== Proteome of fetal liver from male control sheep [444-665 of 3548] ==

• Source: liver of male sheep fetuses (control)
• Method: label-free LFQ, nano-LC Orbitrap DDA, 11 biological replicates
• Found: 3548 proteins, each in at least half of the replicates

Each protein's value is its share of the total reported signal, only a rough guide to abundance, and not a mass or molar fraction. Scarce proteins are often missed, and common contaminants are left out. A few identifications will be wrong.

• AMT (Aminomethyltransferase) [W5PWD5] from Ovis aries [0.029%]
• ACAT2 (Acetyl-Coenzyme A acetyltransferase 2) [Q1JPB6] from Bos taurus [0.029%]
• SFPQ (Splicing factor proline and glutamine rich) [E1BQ37] from Bos taurus [0.029%]
• CYC1 (Cytochrome c1, heme protein, mitochondrial) [P00125] from Bos taurus [0.028%]
• W5PBC0 (Uncharacterized protein) from Ovis aries [0.028%]
• C1QBP (Complement component 1 Q subcomponent-binding protein, mitochondrial) [Q3T0B6] from Bos taurus [0.028%]
• TUBA4A (Tubulin alpha-4A chain) [P81948] from Bos taurus [0.028%]
• PKM (Pyruvate kinase) [W5QC41] from Ovis aries [0.028%]
• hsd20b2 (20beta-hydroxysteroid dehydrogenase type 2) [A0A088Q711] from Ovis aries [0.028%]
• SPR (Sepiapterin reductase (7,8-dihydrobiopterin:NADP+ oxidoreductase)) [W5PPU0] from Ovis aries [0.028%]
• USO1 (USO1 vesicle transport factor) [W5Q2I7] from Ovis aries [0.028%]
• RPS19 (Small ribosomal subunit protein eS19) [Q32PD5] from Bos taurus [0.028%]
• SPTB (Spectrin beta chain) [W5QJ36] from Ovis aries [0.028%]
• PAH (Phenylalanine hydroxylase) [W5Q2V2] from Ovis aries [0.028%]
• SHMT2 (Serine hydroxymethyltransferase, mitochondrial) [Q3SZ20] from Bos taurus [0.028%]
• PPP2CA/PPP2CB (Serine/threonine-protein phosphatase 2A catalytic subunit alpha isoform) [P67776] from Bos taurus [0.028%]
• RPN1 (Dolichyl-diphosphooligosaccharide--protein glycosyltransferase subunit 1) [A3KN04] from Bos taurus [0.028%]
• COPG1 (Coatomer subunit gamma-1) [P53620] from Bos taurus [0.028%]
• IPO5 (Importin 5) [W5NXX1] from Ovis aries [0.028%]
• YWHAG (14-3-3 protein gamma) [P68252] from Ovis aries [0.028%]
• SEC31A (SEC31 homolog A, COPII coat complex component) [W5NU08] from Ovis aries [0.027%]
• GALT (Galactose-1-phosphate uridylyltransferase) [W5PHB8] from Ovis aries [0.027%]
• SLC25A4 (ADP/ATP translocase 1) [P02722] from Bos taurus [0.027%]
• EIF4A2 (Eukaryotic initiation factor 4A-II) [Q3SZ65] from Bos taurus [0.027%]
• MYH14 (Myosin heavy chain 14) [W5PWH2] from Ovis aries [0.027%]
• LOC107131313 (Placental and ovary 20alpha hydroxysteroid dehydrogenase protein) [F1MT58] from Bos taurus [0.027%]
• CTSB (Cathepsin B) [P83205] from Ovis aries [0.027%]
• ALDH1L1 (10-formyltetrahydrofolate dehydrogenase) [A7YY67] from Bos taurus [0.027%]
• S100A11 (Protein S100) [W5QIV1] from Ovis aries [0.027%]
• DBT (Dihydrolipoamide acetyltransferase component of pyruvate dehydrogenase complex) [W5Q9Q2] from Ovis aries [0.027%]
• RBBP4 (Histone-binding protein RBBP4) [Q3MHL3] from Bos taurus [0.027%]
• SEC23A (Protein transport protein Sec23A) [A2VDL8] from Bos taurus [0.027%]
• RPL27A (Large ribosomal subunit protein uL15) [Q56K03] from Bos taurus [0.027%]
• W5Q7J4 (Uncharacterized protein) from Ovis aries [0.027%]
• ACLY (ATP-citrate synthase) [Q2TCH3] from Ovis aries [0.027%]
• MARC2 (Mitochondrial amidoxime reducing component 2) [W5PUD8] from Ovis aries [0.026%]
• PARP1 [W5NRR3] from Ovis aries [0.026%]
• LMNB1 (Lamin B1) [F1RKM0] from Sus scrofa [0.026%]
• RPL38 (Large ribosomal subunit protein eL38) [Q32PB9] from Bos taurus [0.026%]
• RANBP1 (Ran-specific GTPase-activating protein) [Q3T0M7] from Bos taurus [0.026%]
• PSMA1 (Proteasome subunit alpha type-1) [Q3T0X5] from Bos taurus [0.026%]
• HMBS (Porphobilinogen deaminase) [A0A287B3J0] from Sus scrofa [0.026%]
• PPA1 (Inorganic pyrophosphatase) [P37980] from Bos taurus [0.026%]
• HAAO (3-hydroxyanthranilate 3,4-dioxygenase) [W5PBI0] from Ovis aries [0.026%]
• ADAM19 (ADAM metallopeptidase domain 19) [F6QJY1] from Equus caballus [0.026%, seen in 9 of 11]
• CATHL1 (Cathelicidin-1) [P22226] from Ovis aries [0.026%]
• CAPZB (F-actin-capping protein subunit beta) [P79136] from Bos taurus [0.025%]
• PPP1CB (Serine/threonine-protein phosphatase PP1-beta catalytic subunit) [Q3SWW9] from Bos taurus [0.025%]
• HAL (Histidine ammonia-lyase) [W5PRG9] from Ovis aries [0.025%]
• PCCB (Propionyl-CoA carboxylase beta chain, mitochondrial) [Q2TBR0] from Bos taurus [0.025%]
• LOC101119050 (Uncharacterized protein) [W5QD93] from Ovis aries [0.025%]
• W5PVN0 (Uncharacterized protein) from Ovis aries [0.025%]
• LRRC59 (Leucine-rich repeat-containing protein 59) [Q5E9X4] from Bos taurus [0.025%]
• AGT (Angiotensinogen) [P20757] from Ovis aries [0.025%]
• AP2A1 (AP-2 complex subunit alpha) [W5PVL6] from Ovis aries [0.025%]
• ACSL5 (Acyl-CoA synthetase long chain family member 5) [W5PQB6] from Ovis aries [0.025%]
• PECR (Peroxisomal trans-2-enoyl-CoA reductase) [W5QDI9] from Ovis aries [0.025%]
• SLC27A2 (Solute carrier family 27 member 2) [W5QIK9] from Ovis aries [0.025%]
• AHNAK (AHNAK nucleoprotein) [W5Q038] from Ovis aries [0.025%]
• PLG (Plasminogen) [W5P3R3] from Ovis aries [0.024%]
• CRAT (Carnitine O-acetyltransferase) [W5PGA4] from Ovis aries [0.024%]
• DLD (Dihydrolipoyl dehydrogenase) [W5PB39] from Ovis aries [0.024%]
• APOB (Apolipoprotein B) [W5Q7J0] from Ovis aries [0.024%]
• SLC25A6 [B2MVX0] from Ovis aries [0.024%]
• PCYOX1 (Prenylcysteine oxidase 1) [F1N2K1] from Bos taurus [0.024%]
• RPS17 (Small ribosomal subunit protein eS17) [A5PK63] from Bos taurus [0.024%]
• GALE (UDP-galactose-4-epimerase) [W5PB30] from Ovis aries [0.024%]
• TTR (Transthyretin) [P12303] from Ovis aries [0.024%]
• BANF1 (Barrier-to-autointegration factor) [P61283] from Bos taurus [0.024%]
• KHSRP (KH-type splicing regulatory protein) [F1MHR6] from Bos taurus [0.024%]
• HACL1 (2-hydroxyacyl-CoA lyase 1) [W5Q0R8] from Ovis aries [0.024%]
• CTH (Cystathionine gamma-lyase) [W5PQY2] from Ovis aries [0.024%]
• PRPF19 (Pre-mRNA-processing factor 19) [Q08E38] from Bos taurus [0.024%]
• SERPINC1 (Antithrombin-III) [P32262] from Ovis aries [0.024%]
• SSR4 (Translocon-associated protein subunit delta) [Q2TBX5] from Bos taurus [0.024%]
• ARF1/ARF3 (ADP-ribosylation factor 1) [P84080] from Bos taurus [0.024%]
• RPL8 (Large ribosomal subunit protein uL2) [Q3T0S6] from Bos taurus [0.024%]
• CFDP2 (Craniofacial development protein 2) [O02751] from Bos taurus [0.024%]
• ABAT (4-aminobutyrate aminotransferase) [F1MFB7] from Bos taurus [0.024%]
• W5PCR3 (Uncharacterized protein) from Ovis aries [0.023%]
• HEBP1 (Heme binding protein 1) [W5QI36] from Ovis aries [0.023%]
• AGXT (Serine--pyruvate aminotransferase) [A7MBF1] from Bos taurus [0.023%]
• PTGES3 (Prostaglandin E synthase 3) [Q3ZBF7] from Bos taurus [0.023%]
• HSPA4 (Uncharacterized protein) [W5PVL5] from Ovis aries [0.023%]
• SORD (Sorbitol dehydrogenase) [Q58D31] from Bos taurus [0.023%]
• CAP1 (Adenylyl cyclase-associated protein 1) [Q3SYV4] from Bos taurus [0.023%]
• EIF2S3 (Eukaryotic translation initiation factor 2 subunit 3) [Q2KHU8] from Bos taurus [0.023%]
• COMT (Catechol O-methyltransferase) [Q5H879] from Equus caballus [0.023%]
• BSG (Basigin (Ok blood group)) [W5PG64] from Ovis aries [0.023%]
• ATP1B1 (Sodium/potassium-transporting ATPase subunit beta-1) [P05028] from Ovis aries [0.023%]
• CRIP2 (Cysteine-rich protein 2) [Q0VFX8] from Bos taurus [0.023%]
• TTLL12 (Tubulin tyrosine ligase like 12) [W5QCX9] from Ovis aries [0.023%]
• KARS (Lysine--tRNA ligase) [F1MMK8] from Bos taurus [0.022%]
• NADK2 (NAD kinase 2, mitochondrial) [W5PMJ7] from Ovis aries [0.022%]
• LOC101106409 (Uncharacterized protein) [W5PCD6] from Ovis aries [0.022%]
• HBBA (Beta-A globin chain) [Q1KYZ7] from Ovis aries [0.022%]
• HNRNPAB (Uncharacterized protein) [F7DL64] from Equus caballus [0.022%]
• TMED9 (Transmembrane p24 trafficking protein 9) [F1S3E0] from Sus scrofa [0.022%]
• TFRC (Transferrin receptor) [W5QGG0] from Ovis aries [0.022%]
• CKAP4 (Cytoskeleton associated protein 4) [F1ME65] from Bos taurus [0.022%]
• MCM7 (DNA helicase) [W5Q8R4] from Ovis aries [0.022%]
• ITIH2 (Inter-alpha-trypsin inhibitor heavy chain 2) [W5PW21] from Ovis aries [0.022%]
• COX5A (Cytochrome c oxidase subunit 5A, mitochondrial) [P00426] from Bos taurus [0.022%]
• HNRNPR (Heterogeneous nuclear ribonucleoprotein R) [A3KMV6] from Bos taurus [0.022%]
• ATP5MG (ATP synthase F(0) complex subunit g, mitochondrial) [Q28852] from Bos taurus [0.022%]
• W5NTA0 (Uncharacterized protein) from Ovis aries [0.022%]
• TXNDC5 (Thioredoxin domain containing 5) [W5Q6N7] from Ovis aries [0.022%]
• HSD11B1 (11-beta-hydroxysteroid dehydrogenase 1) [P51975] from Ovis aries [0.022%]
• SNRPD3 (Small nuclear ribonucleoprotein D3 polypeptide) [F2Z4Y0] from Sus scrofa [0.022%]
• RPS20 (Small ribosomal subunit protein uS10) [Q3ZBH8] from Bos taurus [0.022%]
• DDX31 (RNA helicase) [W5P7B0] from Ovis aries [0.021%]
• MAOB (Amine oxidase [flavin-containing] B) [P56560] from Bos taurus [0.021%]
• PSMD1 (PSMD1 protein) [A7MBA2] from Bos taurus [0.021%]
• IQGAP1 (IQ motif containing GTPase activating protein 1) [W5PU66] from Ovis aries [0.021%]
• PCCA (Propionyl-CoA carboxylase alpha subunit) [W5P2V1] from Ovis aries [0.021%]
• TMED10 (Transmembrane emp24 domain-containing protein 10) [Q5E971] from Bos taurus [0.021%]
• COL6A3 (Collagen type VI alpha 3 chain) [W5QCP9] from Ovis aries [0.021%]
• AK3 (GTP:AMP phosphotransferase AK3, mitochondrial) [P08760] from Bos taurus [0.021%]
• TAGLN2 (Transgelin-2) [Q5E9F5] from Bos taurus [0.021%]
• PSMA2 (Proteasome subunit alpha type-2) [Q3T0Y5] from Bos taurus [0.021%]
• PSMD5 (Proteasome 26S subunit, non-ATPase 5) [W5P6M2] from Ovis aries [0.021%]
• RPS24 (Small ribosomal subunit protein eS24) [Q56JU9] from Bos taurus [0.021%]
• MTCH2 (Mitochondrial carrier homolog 2) [Q9N285] from Bos taurus [0.021%]
• AMACR (Alpha-methylacyl-CoA racemase) [W5PQJ5] from Ovis aries [0.021%]
• NAP1L1 (Nucleosome assembly protein 1-like 1) [A6H767] from Bos taurus [0.021%]
• MDH2 (Malate dehydrogenase) [F6TYW4] from Equus caballus [0.021%]
• CAPZA1 (F-actin-capping protein subunit alpha-1) [A0PFK5] from Sus scrofa [0.021%]
• MANF (Mesencephalic astrocyte-derived neurotrophic factor) [P80513] from Bos taurus [0.021%]
• ATIC (5-aminoimidazole-4-carboxamide ribonucleotide formyltransferase/IMP cyclohydrolase) [W5QDE5] from Ovis aries [0.021%]
• P4HB (Protein disulfide-isomerase) [P05307] from Bos taurus [0.021%]
• MCM5 (DNA helicase) [W5QB00] from Ovis aries [0.021%]
• MT-CO2 (Cytochrome c oxidase subunit 2) [Q37430] from Capra hircus [0.021%]
• NDUFA4 (Cytochrome c oxidase subunit NDUFA4) [Q01321] from Bos taurus [0.021%]
• COMT (Catechol O-methyltransferase) [A7MBI7] from Bos taurus [0.02%]
• AP1B1 (AP complex subunit beta) [F1MIF2] from Bos taurus [0.02%]
• LASP1 (LIM and SH3 domain protein 1) [Q3B7M5] from Bos taurus [0.02%]
• NUTF2 (Nuclear transport factor 2) [Q32KP9] from Bos taurus [0.02%]
• GCN1 (GCN1, eIF2 alpha kinase activator homolog) [W5PNV5] from Ovis aries [0.02%]
• RPS9 (Small ribosomal subunit protein uS4) [A6QLG5] from Bos taurus [0.02%]
• ACO2 (Aconitate hydratase, mitochondrial) [W5QAA9] from Ovis aries [0.02%]
• DYNLL2 (Dynein light chain 2, cytoplasmic) [Q3MHR3] from Bos taurus [0.02%]
• NUCB1 (Nucleobindin 1) [W5PS94] from Ovis aries [0.02%]
• HNRNPH1 (Heterogeneous nuclear ribonucleoprotein H1) [I3L816] from Sus scrofa [0.02%]
• CACYBP (Calcyclin-binding protein) [Q3T168] from Bos taurus [0.02%]
• NCL (Uncharacterized protein) [W5QHQ7] from Ovis aries [0.02%]
• VPS35 (Vacuolar protein sorting-associated protein 35) [Q2HJG5] from Bos taurus [0.02%]
• W5PBJ1 (Uncharacterized protein) from Ovis aries [0.02%]
• ANXA4 (Annexin) [W5QEU6] from Ovis aries [0.02%]
• EIF3A (Eukaryotic translation initiation factor 3 subunit A) [F6XE64] from Equus caballus [0.02%]
• CYB5R3 (NADH-cytochrome b5 reductase 3) [P07514] from Bos taurus [0.02%]
• DSP (Desmoplakin) [E1BKT9] from Bos taurus [0.02%]
• LTA4H (Leukotriene A(4) hydrolase) [W5PRR5] from Ovis aries [0.02%]
• DECR2 (2,4-dienoyl-CoA reductase 2) [W5PQX6] from Ovis aries [0.02%]
• RPL18A (Large ribosomal subunit protein eL20) [Q3T003] from Bos taurus [0.02%]
• MIB1 (Mindbomb E3 ubiquitin protein ligase 1) [W5PEQ0] from Ovis aries [0.019%]
• LMAN2 (Lectin, mannose binding 2) [W5P2K9] from Ovis aries [0.019%]
• RPL23A (Large ribosomal subunit protein uL23) [Q24JY1] from Bos taurus [0.019%]
• ITGB1 (Integrin beta-1) [B0FYY4] from Ovis aries [0.019%]
• RARS1 (Arginine--tRNA ligase, cytoplasmic) [A7YW98] from Bos taurus [0.019%]
• COPB2 (Coatomer subunit beta') [P35605] from Bos taurus [0.019%]
• POR (NADPH--cytochrome P450 reductase) [Q3SYT8] from Bos taurus [0.019%]
• SERBP1 (SERPINE1 mRNA binding protein 1) [A1L5B7] from Bos taurus [0.019%]
• NAPA (Alpha-soluble NSF attachment protein) [P81125] from Bos taurus [0.019%]
• COX4I1 (Cytochrome c oxidase subunit 4 isoform 1, mitochondrial) [P00423] from Bos taurus [0.019%]
• TMPO (Uncharacterized protein) [F1MCA8] from Bos taurus [0.019%]
• SULT1C4 (Sulfotransferase) [W5NPT4] from Ovis aries [0.019%]
• AKR7A2 (AKR7A2 protein) [A6QPX6] from Bos taurus [0.019%]
• ATP5MF (ATP synthase F(0) complex subunit f, mitochondrial) [Q28851] from Bos taurus [0.019%]
• SEPTIN7 (Septin-7) [Q6Q137] from Bos taurus [0.019%]
• FETUB (Fetuin B) [W5QH54] from Ovis aries [0.019%]
• RPL17 (Large ribosomal subunit protein uL22) [Q3T025] from Bos taurus [0.019%]
• ACAT1 (Acetyl-CoA acetyltransferase, mitochondrial) [Q29RZ0] from Bos taurus [0.019%]
• RPL11 (Large ribosomal subunit protein uL5) [Q3T087] from Bos taurus [0.019%]
• ATP1A1 (Sodium/potassium-transporting ATPase subunit alpha-1) [Q08DA1] from Ovis aries [0.019%]
• RPL14 (Large ribosomal subunit protein eL14) [A1XQU3] from Bos taurus [0.019%]
• RPS6KA3 (Ribosomal protein S6 kinase) [A5PJL4] from Bos taurus [0.019%]
• DIAPH1 (Diaphanous related formin 1) [W5NR71] from Ovis aries [0.018%]
• SEPTIN2 (Septin-2) [Q2NKY7] from Bos taurus [0.018%]
• YBX1 (Uncharacterized protein) [I3LFV4] from Sus scrofa [0.018%]
• HSPG2 (Heparan sulfate proteoglycan 2) [F1MER7] from Bos taurus [0.018%]
• UGP2 (UTP--glucose-1-phosphate uridylyltransferase) [Q07130] from Bos taurus [0.018%]
• CTNND1 (Catenin delta 1) [W5PLW1] from Ovis aries [0.018%]
• ERO1A (Endoplasmic reticulum oxidoreductase 1 alpha) [W5Q834] from Ovis aries [0.018%]
• RTCB (RNA-splicing ligase RtcB homolog) [Q5E9T9] from Bos taurus [0.018%]
• VAT1 (Vesicle amine transport 1) [F1MUP9] from Bos taurus [0.018%]
• RPS27A/UBA52 (Ubiquitin-ribosomal protein eS31 fusion protein) [P62992] from Bos taurus [0.018%]
• PON2 (Uncharacterized protein) [B2LSM4] from Ovis aries [0.018%]
• PRPF8 (Pre-mRNA processing factor 8) [F6RNK0] from Equus caballus [0.018%]
• PSMA5 (Proteasome subunit alpha type-5) [Q5E987] from Bos taurus [0.018%]
• HBM (Hemoglobin subunit mu) [A1A4Q3] from Bos taurus [0.018%]
• ALYREF (THO complex subunit 4) [Q3T0I4] from Bos taurus [0.018%]
• PRKCSH (Protein kinase C substrate 80K-H) [W5QAL0] from Ovis aries [0.018%]
• EIF3F (Eukaryotic translation initiation factor 3 subunit F) [E1BLZ8] from Bos taurus [0.018%]
• DECR1 (2,4-dienoyl-CoA reductase 1) [W5PLF3] from Ovis aries [0.018%]
• TUBB4A (Tubulin beta-4A chain) [Q3ZBU7] from Bos taurus [0.018%]
• RBMX (RNA-binding motif protein, X chromosome) [D3JUI8] from Bos taurus [0.018%]
• RPS14 (Ribosomal protein S14) [F6XLM5] from Equus caballus [0.018%]
• APEH (Acylaminoacyl-peptide hydrolase) [W5PV74] from Ovis aries [0.018%]
• CBR1 (Carbonyl reductase [NADPH] 1) [Q3SZD7] from Bos taurus [0.018%]
• CUL4B (Cullin 4B) [E1BFD5] from Bos taurus [0.018%]
• MCM2 (DNA helicase) [F1N506] from Bos taurus [0.018%]
• ATP5MK (ATP synthase F(0) complex subunit k, mitochondrial) [Q3ZBI7] from Bos taurus [0.018%]
• ALDH5A1 (Aldehyde dehydrogenase 5 family member A1) [W5P9A0] from Ovis aries [0.018%]
• MCM3 (DNA helicase) [W5PXK4] from Ovis aries [0.018%]
• ECH1 (Enoyl-CoA hydratase 1) [W5P772] from Ovis aries [0.017%]
• TOMM70 (Translocase of outer mitochondrial membrane 70) [Q08E34] from Bos taurus [0.017%]
• PHYH (Phytanoyl-CoA 2-hydroxylase) [W5P6D9] from Ovis aries [0.017%]
• RPL13 (Large ribosomal subunit protein eL13) [Q56JZ1] from Bos taurus [0.017%]
• PRODH2 (Hydroxyproline dehydrogenase) [A6QQ74] from Bos taurus [0.017%]
• SNX2 (Sorting nexin-2) [Q2TBW7] from Bos taurus [0.017%]
• RPS18 (Small ribosomal subunit protein uS13) [Q3T0R1] from Bos taurus [0.017%]
• LOC101110177 (UDP-glucuronosyltransferase) [W5PN49] from Ovis aries [0.017%]
• CES1 (Carboxylic ester hydrolase) [Q0VCI3] from Bos taurus [0.017%]
• HIST1H1D (Histone cluster 1 H1 family member d) [W5QFP2] from Ovis aries [0.017%]
• NANS (N-acetylneuraminate synthase) [Q1RMX7] from Bos taurus [0.017%]
• PSMA4 (Proteasome subunit alpha type-4) [Q3ZCK9] from Bos taurus [0.017%]
• PSMB1 (Proteasome subunit beta type-1) [Q2TBX6] from Bos taurus [0.017%]
• OAT (Ornithine aminotransferase, mitochondrial) [Q3ZCF5] from Bos taurus [0.017%]
• SERPINB1 (Serpin peptidase inhibitor clade B ovalbumin member 1) [D8X187] from Ovis aries [0.017%]
• SET (SET nuclear oncogene) [Q2TBR3] from Bos taurus [0.017%]
• EFTUD2 (116 kDa U5 small nuclear ribonucleoprotein component) [F1N6D5] from Bos taurus [0.017%]
• RRM1 (Ribonucleoside-diphosphate reductase) [F1MSF1] from Bos taurus [0.017%]